## Splicing factor 1 (SF1), Equus caballus [A0A5F5Q2B0]

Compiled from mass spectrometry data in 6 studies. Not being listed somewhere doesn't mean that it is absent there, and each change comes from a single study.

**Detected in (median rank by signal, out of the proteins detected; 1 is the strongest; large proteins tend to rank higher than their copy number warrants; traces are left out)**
  myofibroblasts [no. 800 of 3200 (1 study)]
  endometrium [no. 780 of 2000 (1 study)]
  common digital extensor tendon [no. 1500 of 3800 (1 study)]
  superficial digital flexor tendon [no. 1600 of 4600 (1 study)]
  deep digital flexor tendon [no. 1500 of 3900 (1 study)]
  articular cartilage [no. 1500 of 3000 (1 study)]
  right ventricle [no. 2200 of 4600 (1 study)]
  left ventricle [no. 2200 of 4500 (1 study)]
  right atrium [no. 2100 of 3900 (2 studies, 2000 to 2300)]
  left atrium [no. 2400 of 4500 (1 study)]